# GPR137C (Integral membrane protein GPR137C), Homo sapiens

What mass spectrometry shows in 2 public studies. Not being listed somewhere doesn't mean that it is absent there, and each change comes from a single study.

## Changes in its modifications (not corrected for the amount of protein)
- S230 and/or Y235 and/or S238 phosphorylation (Q8N3F9): human RPE-1 retinal pigment epithelial cells | DYRK1A(WT)-SFB overexpression vs parental | 1.5x lower (n=4)
- S230 and/or Y235 and/or S238 phosphorylation (Q8N3F9): human RPE-1 retinal pigment epithelial cells | kinase-dead DYRK1A(K188R)-SFB vs wild-type DYRK1A-SFB overexpression | 1.5x higher (n=4)
- S357 phosphorylation (Q8N3F9): human liver cancer cells | PIM3 overexpression vs control | 2.3x higher (n=3)